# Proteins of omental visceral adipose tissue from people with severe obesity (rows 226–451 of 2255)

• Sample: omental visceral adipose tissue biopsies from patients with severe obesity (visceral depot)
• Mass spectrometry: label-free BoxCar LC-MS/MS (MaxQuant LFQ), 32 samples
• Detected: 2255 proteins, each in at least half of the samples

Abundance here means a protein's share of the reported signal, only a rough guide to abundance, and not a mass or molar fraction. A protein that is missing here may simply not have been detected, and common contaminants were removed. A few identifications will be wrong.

Ferritin heavy chain (FTH1) [P02794]: 0.043%; Alpha-2-HS-glycoprotein (AHSG) [P02765]: 0.042%; Aconitate hydratase, mitochondrial (ACO2) [Q99798]: 0.042%; Scaffold protein ILK (ILK) [Q13418]: 0.042%; Myosin light polypeptide 6 (MYL6) [P60660]: 0.042%; Complement factor H (CFH) [P08603]: 0.042%; Malate dehydrogenase, mitochondrial (MDH2) [P40926]: 0.042%; Fumarylacetoacetase (FAH) [P16930]: 0.042%; A-kinase anchor protein 12 (AKAP12) [Q02952]: 0.041%; Tubulin beta chain (TUBB) [P07437]: 0.041%; Prolow-density lipoprotein receptor-related protein 1 (LRP1) [Q07954]: 0.04%; Amine oxidase [flavin-containing] B (MAOB) [P27338]: 0.039%; Dihydropyrimidinase-related protein 2 (DPYSL2) [Q16555]: 0.039%; Solute carrier family 25 member 3 (SLC25A3) [Q00325]: 0.039%; Rab GDP dissociation inhibitor beta (GDI2) [P50395]: 0.039%; Collagen alpha-1(XVIII) chain (COL18A1) [P39060]: 0.038%; Ubiquitin-like modifier-activating enzyme 1 (UBA1) [P22314]: 0.038%; Enoyl-CoA hydratase, mitochondrial (ECHS1) [P30084]: 0.038%; Cytosolic 10-formyltetrahydrofolate dehydrogenase (ALDH1L1) [O75891]: 0.038%; Integrin alpha-7 (ITGA7) [Q13683]: 0.038%; Delta-1-pyrroline-5-carboxylate dehydrogenase, mitochondrial (ALDH4A1) [P30038]: 0.037%; Ras-related protein Rap-1b (RAP1B) [P61224]: 0.037%.
Serpin H1 (SERPINH1) [P50454]: 0.037%; Alpha-1B-glycoprotein (A1BG) [P04217]: 0.036%; Superoxide dismutase [Mn], mitochondrial (SOD2) [P04179]: 0.036%; Alcohol dehydrogenase class-3 (ADH5) [P11766]: 0.035%; von Willebrand factor (VWF) [P04275]: 0.035%; Stress-70 protein, mitochondrial (HSPA9) [P38646]: 0.035%; Chymase (CMA1) [P23946]: 0.034%; Myosin-10 (MYH10) [P35580]: 0.034%; Heterogeneous nuclear ribonucleoprotein K (HNRNPK) [P61978]: 0.033%; Adenylyl cyclase-associated protein 1 (CAP1) [Q01518]: 0.033%; Synaptic vesicle membrane protein VAT-1 homolog (VAT1) [Q99536]: 0.033%; Tryptase alpha/beta-1 (TPSAB1/TPSB2) [Q15661]: 0.033%; Delta(3,5)-Delta(2,4)-dienoyl-CoA isomerase, mitochondrial (ECH1) [Q13011]: 0.033%; Dermatopontin (DPT) [Q07507]: 0.033%; Cytochrome b5 (CYB5A) [P00167]: 0.033%; Laminin subunit alpha-5 (LAMA5) [O15230]: 0.033%; Thioredoxin-dependent peroxide reductase, mitochondrial (PRDX3) [P30048]: 0.033%; Histone H1.0 (H1-0) [P07305]: 0.032%; 14-3-3 protein beta/alpha (YWHAB) [P31946]: 0.032%; Argininosuccinate synthase (ASS1) [P00966]: 0.032%; Mast cell carboxypeptidase A (CPA3) [P15088]: 0.032%; Beta-2-glycoprotein 1 (APOH) [P02749]: 0.032%.
Short-chain specific acyl-CoA dehydrogenase, mitochondrial (ACADS) [P16219]: 0.032%; cAMP-dependent protein kinase type II-beta regulatory subunit (PRKAR2B) [P31323]: 0.032%; Dihydropteridine reductase (QDPR) [P09417]: 0.032%; Transaldolase (TALDO1) [P37837]: 0.031%; Myosin-11 (MYH11) [P35749]: 0.031%; Dolichyl-diphosphooligosaccharide--protein glycosyltransferase subunit 1 (RPN1) [P04843]: 0.031%; Keratin, type I cytoskeletal 18 (KRT18) [P05783]: 0.031%; Cytochrome b-c1 complex subunit 2, mitochondrial (UQCRC2) [P22695]: 0.031%; Antithrombin-III (SERPINC1) [P01008]: 0.03%; Plasma protease C1 inhibitor (SERPING1) [P05155]: 0.03%; Inter-alpha-trypsin inhibitor heavy chain H4 (ITIH4) [Q14624]: 0.03%; Prohibitin-2 (PHB2) [Q99623]: 0.03%; Glutamate dehydrogenase 1, mitochondrial (GLUD1) [P00367]: 0.03%; Microfibrillar-associated protein 5 (MFAP5) [Q13361]: 0.03%, found in 31 of 32; Tubulin beta-6 chain (TUBB6) [Q9BUF5]: 0.029%; Alcohol dehydrogenase 1C (ADH1C) [P00326]: 0.029%, found in 31 of 32; Serum amyloid P-component (APCS) [P02743]: 0.029%; Stomatin (STOM) [P27105]: 0.029%; Electron transfer flavoprotein subunit alpha, mitochondrial (ETFA) [P13804]: 0.028%; Dihydrolipoyl dehydrogenase, mitochondrial (DLD) [P09622]: 0.028%; T-complex protein 1 subunit theta (CCT8) [P50990]: 0.028%; 2-oxoglutarate dehydrogenase complex component E1 (OGDH) [Q02218]: 0.028%.
Heat shock 70 kDa protein 12A (HSPA12A) [O43301]: 0.028%; Prosaposin (PSAP) [P07602]: 0.028%; Lamin-B2 (LMNB2) [Q03252]: 0.027%; Immunoglobulin heavy constant gamma 4 (IGHG4) [P01861]: 0.027%; Plastin-3 (PLS3) [P13797]: 0.027%; Vacuolar protein sorting-associated protein 35 (VPS35) [Q96QK1]: 0.027%; Carbonic anhydrase 2 (CA2) [P00918]: 0.026%; PRA1 family protein 3 (ARL6IP5) [O75915]: 0.026%; Guanine nucleotide-binding protein G(i) subunit alpha-2 (GNAI2) [P04899]: 0.026%; Cytochrome b-c1 complex subunit 1, mitochondrial (UQCRC1) [P31930]: 0.026%; Alpha-1-acid glycoprotein 2 (ORM2) [P19652]: 0.026%; Transgelin-2 (TAGLN2) [P37802]: 0.025%; Histone H2B type 1-O (H2BC17) [P23527]: 0.025%, found in 28 of 32; Heterogeneous nuclear ribonucleoprotein A3 (HNRNPA3) [P51991]: 0.025%; Ras-related protein Rab-11B (RAB11B) [Q15907]: 0.025%; Elongation factor Tu, mitochondrial (TUFM) [P49411]: 0.025%; ATP synthase peripheral stalk subunit OSCP, mitochondrial (ATP5PO) [P48047]: 0.024%; Myosin regulatory light chain 12A (MYL12A/MYL12B) [P19105]: 0.024%; LIM and senescent cell antigen-like-containing domain protein 1 (LIMS1) [P48059]: 0.024%, found in 31 of 32; Tricarboxylate transport protein, mitochondrial (SLC25A1) [P53007]: 0.024%; Mitogen-activated protein kinase 1 (MAPK1) [P28482]: 0.024%; Annexin A11 (ANXA11) [P50995]: 0.024%.
Ribonuclease inhibitor (RNH1) [P13489]: 0.024%; Non-selective voltage-gated ion channel VDAC1 (VDAC1) [P21796]: 0.024%; Histone H3-7 (H3-7) [Q5TEC6]: 0.024%, found in 20 of 32; Reticulon-3 (RTN3) [O95197]: 0.024%, found in 28 of 32; Pyruvate dehydrogenase E1 component subunit beta, mitochondrial (PDHB) [P11177]: 0.023%; Immunoglobulin kappa variable 3-20 (IGKV3-20) [P01619]: 0.023%, found in 27 of 32; MICOS complex subunit MIC60 (IMMT) [Q16891]: 0.023%; Atlastin-3 (ATL3) [Q6DD88]: 0.023%; Inter-alpha-trypsin inhibitor heavy chain H2 (ITIH2) [P19823]: 0.023%; Small ribosomal subunit protein uS3 (RPS3) [P23396]: 0.023%; NAD(P) transhydrogenase, mitochondrial (NNT) [Q13423]: 0.023%; Succinate dehydrogenase [ubiquinone] flavoprotein subunit, mitochondrial (SDHA) [P31040]: 0.023%; Glutathione S-transferase Mu 3 (GSTM3) [P21266]: 0.023%; EH domain-containing protein 1 (EHD1) [Q9H4M9]: 0.023%; KN motif and ankyrin repeat domain-containing protein 2 (KANK2) [Q63ZY3]: 0.023%; Fructose-bisphosphate aldolase C (ALDOC) [P09972]: 0.022%; Inositol 1,4,5-trisphosphate-gated calcium channel ITPR2 (ITPR2) [Q14571]: 0.022%, found in 30 of 32; Electron transfer flavoprotein subunit beta (ETFB) [P38117]: 0.022%; Ras-related protein Rab-7a (RAB7A) [P51149]: 0.022%; Alpha-parvin (PARVA) [Q9NVD7]: 0.022%; Membrane-associated progesterone receptor component 1 (PGRMC1) [O00264]: 0.022%; WD repeat-containing protein 1 (WDR1) [O75083]: 0.022%.
Transforming protein RhoA (RHOA) [P61586]: 0.022%; Large ribosomal subunit protein uL10 (RPLP0/RPLP0P6) [P05388]: 0.022%; Microfibril-associated glycoprotein 4 (MFAP4) [P55083]: 0.022%; Acyl-coenzyme A thioesterase 1 (ACOT1) [Q86TX2]: 0.022%; T-complex protein 1 subunit beta (CCT2) [P78371]: 0.022%; 1,4-alpha-glucan-branching enzyme (GBE1) [Q04446]: 0.022%; Apolipoprotein E (APOE) [P02649]: 0.022%; ATP synthase F(1) complex subunit gamma, mitochondrial (ATP5F1C) [P36542]: 0.022%; Collagen alpha-1(III) chain (COL3A1) [P02461]: 0.022%; T-complex protein 1 subunit gamma (CCT3) [P49368]: 0.021%; Programmed cell death 6-interacting protein (PDCD6IP) [Q8WUM4]: 0.021%; Kininogen-1 (KNG1) [P01042]: 0.021%; Heterogeneous nuclear ribonucleoprotein A1 (HNRNPA1/HNRNPA1L2/HNRNPA1L3) [P09651]: 0.021%; Very-long-chain enoyl-CoA reductase (TECR) [Q9NZ01]: 0.021%; Plasma membrane calcium-transporting ATPase 4 (ATP2B4) [P23634]: 0.021%; Non-selective voltage-gated ion channel VDAC2 (VDAC2) [P45880]: 0.021%; Aldehyde dehydrogenase family 3 member A2 (ALDH3A2) [P51648]: 0.021%; Ras suppressor protein 1 (RSU1) [Q15404]: 0.021%; Plasminogen (PLG) [P00747]: 0.021%; Putative protein-lysine deacylase ABHD14B (ABHD14B) [Q96IU4]: 0.021%; Small ribosomal subunit protein eS4, X isoform (RPS4X) [P62701]: 0.021%; Glutathione peroxidase 1 (GPX1) [P07203]: 0.021%.
Serine/threonine-protein phosphatase 2A 65 kDa regulatory subunit A alpha isoform (PPP2R1A) [P30153]: 0.021%; Small ribosomal subunit protein uS2 (RPSA) [P08865]: 0.021%; cAMP-dependent protein kinase type II-alpha regulatory subunit (PRKAR2A) [P13861]: 0.021%; Ras-related protein Rab-2A (RAB2A) [P61019]: 0.021%; Large ribosomal subunit protein uL4 (RPL4) [P36578]: 0.02%; cAMP-dependent protein kinase catalytic subunit alpha (PRKACA) [P17612]: 0.02%; Olfactomedin-like protein 1 (OLFML1) [Q6UWY5]: 0.02%; Vitronectin (VTN) [P04004]: 0.02%; Inorganic pyrophosphatase (PPA1) [Q15181]: 0.02%; Septin-11 (SEPTIN11) [Q9NVA2]: 0.02%; Myoferlin (MYOF) [Q9NZM1]: 0.02%; Major vault protein (MVP) [Q14764]: 0.02%; Calretinin (CALB2) [P22676]: 0.02%; Prohibitin 1 (PHB1) [P35232]: 0.02%; Clusterin (CLU) [P10909]: 0.02%; Microtubule-associated protein 4 (MAP4) [P27816]: 0.02%; Integrin alpha-1 (ITGA1) [P56199]: 0.02%; Putative hydrolase DDAH2 (DDAH2) [O95865]: 0.019%; Pyruvate carboxylase, mitochondrial (PC) [P11498]: 0.019%; ATP synthase peripheral stalk subunit b, mitochondrial (ATP5PB) [P24539]: 0.019%; T-complex protein 1 subunit epsilon (CCT5) [P48643]: 0.019%; Ubiquitin carboxyl-terminal hydrolase isozyme L1 (UCHL1) [P09936]: 0.019%.
Eukaryotic initiation factor 4A-II (EIF4A2) [Q14240]: 0.019%; Cytochrome c oxidase subunit 2 (MT-CO2) [P00403]: 0.019%; Importin subunit beta-1 (KPNB1) [Q14974]: 0.019%; 2-hydroxyacyl-CoA lyase 1 (HACL1) [Q9UJ83]: 0.019%, found in 17 of 32; EMILIN-1 (EMILIN1) [Q9Y6C2]: 0.019%; T-complex protein 1 subunit alpha (TCP1) [P17987]: 0.019%; Annexin A4 (ANXA4) [P09525]: 0.019%; Utrophin (UTRN) [P46939]: 0.019%; T-complex protein 1 subunit delta (CCT4) [P50991]: 0.019%; Septin-7 (SEPTIN7) [Q16181]: 0.019%; Phospholipid hydroperoxide glutathione peroxidase GPX4 (GPX4) [P36969]: 0.019%; Heterogeneous nuclear ribonucleoprotein U (HNRNPU) [Q00839]: 0.019%; Synemin (SYNM) [O15061]: 0.018%; Thioredoxin domain-containing protein 5 (TXNDC5) [Q8NBS9]: 0.018%; 10 kDa heat shock protein, mitochondrial (HSPE1) [P61604]: 0.018%, found in 31 of 32; Large ribosomal subunit protein eL6 (RPL6) [Q02878]: 0.018%; Peroxiredoxin-5, mitochondrial (PRDX5) [P30044]: 0.018%; Eukaryotic translation initiation factor 5A-1 (EIF5A/EIF5AL1) [P63241]: 0.018%; Small COPII coat GTPase SAR1A (SAR1A) [Q9NR31]: 0.018%; Delta-aminolevulinic acid dehydratase (ALAD) [P13716]: 0.018%; Dihydrolipoyllysine-residue succinyltransferase component of 2-oxoglutarate dehydrogenase complex, mitochondrial (DLST) [P36957]: 0.018%; Immunoglobulin lambda-like polypeptide 5 (IGLL5/IGLC1) [B9A064]: 0.018%, found in 25 of 32.
Cytosol aminopeptidase (LAP3) [P28838]: 0.018%; Hsc70-interacting protein (ST13/ST13P5/ST13P4) [P50502]: 0.018%; Cystatin-B (CSTB) [P04080]: 0.018%; Pyridoxal kinase (PDXK) [O00764]: 0.018%; Heterogeneous nuclear ribonucleoproteins C1/C2 (HNRNPC) [P07910]: 0.018%; Tubulointerstitial nephritis antigen-like (TINAGL1) [Q9GZM7]: 0.018%; Tripeptidyl-peptidase 1 (TPP1) [O14773]: 0.018%; Sorcin (SRI) [P30626]: 0.018%; Ras-related C3 botulinum toxin substrate 1 (RAC1) [P63000]: 0.017%, found in 31 of 32; Small ribosomal subunit protein uS13 (RPS18) [P62269]: 0.017%; Spectrin beta chain, erythrocytic (SPTB) [P11277]: 0.017%; Beta-2-microglobulin (B2M) [P61769]: 0.017%; Retinol dehydrogenase 5 (RDH5) [Q92781]: 0.017%; Apolipoprotein D (APOD) [P05090]: 0.017%; Superoxide dismutase [Cu-Zn] (SOD1) [P00441]: 0.017%; Mitochondrial carrier homolog 2 (MTCH2) [Q9Y6C9]: 0.017%; Histone H2A.V (H2AZ2/H2AZ1) [Q71UI9]: 0.017%; EH domain-containing protein 4 (EHD4) [Q9H223]: 0.017%; Calpain small subunit 1 (CAPNS1) [P04632]: 0.017%; Glutathione S-transferase 3, mitochondrial (MGST3) [O14880]: 0.017%; Cullin-associated NEDD8-dissociated protein 1 (CAND1) [Q86VP6]: 0.016%; Keratin, type II cytoskeletal 7 (KRT7) [P08729]: 0.016%, found in 29 of 32.
Fumarate hydratase, mitochondrial (FH) [P07954]: 0.016%; Cathepsin G (CTSG) [P08311]: 0.016%; Large ribosomal subunit protein eL8 (RPL7A) [P62424]: 0.016%; Serpin B6 (SERPINB6) [P35237]: 0.016%; Small ribosomal subunit protein eS1 (RPS3A) [P61247]: 0.016%; Collagen alpha-6(VI) chain (COL6A6) [A6NMZ7]: 0.016%, found in 31 of 32; High mobility group protein B1 (HMGB1/HMGB1P1) [P09429]: 0.016%; Large ribosomal subunit protein uL30 (RPL7) [P18124]: 0.016%; Dystrophin (DMD) [P11532]: 0.016%; Transmembrane protein 43 (TMEM43) [Q9BTV4]: 0.016%; Protein disulfide-isomerase A6 (PDIA6) [Q15084]: 0.016%; Gamma-synuclein (SNCG) [O76070]: 0.016%; 26S proteasome non-ATPase regulatory subunit 2 (PSMD2) [Q13200]: 0.016%; Large ribosomal subunit protein uL13 (RPL13A) [P40429]: 0.016%; Catechol O-methyltransferase (COMT) [P21964]: 0.016%; Acid ceramidase (ASAH1) [Q13510]: 0.016%; Plastin-2 (LCP1) [P13796]: 0.016%; Inter-alpha-trypsin inhibitor heavy chain H1 (ITIH1) [P19827]: 0.016%; Glucose-6-phosphate 1-dehydrogenase (G6PD) [P11413]: 0.016%; Aldo-keto reductase family 1 member A1 (AKR1A1) [P14550]: 0.016%; Guanine nucleotide-binding protein G(s) subunit alpha isoforms XLas (GNAS) [Q5JWF2]: 0.016%; Histidine-rich glycoprotein (HRG) [P04196]: 0.016%.
Glutathione peroxidase 3 (GPX3) [P22352]: 0.015%; Septin-2 (SEPTIN2) [Q15019]: 0.015%; Poly(rC)-binding protein 1 (PCBP1) [Q15365]: 0.015%; F-actin-capping protein subunit beta (CAPZB) [P47756]: 0.015%; Translocator protein (TSPO) [P30536]: 0.015%, found in 23 of 32; Chloride intracellular channel protein 1 (CLIC1) [O00299]: 0.015%.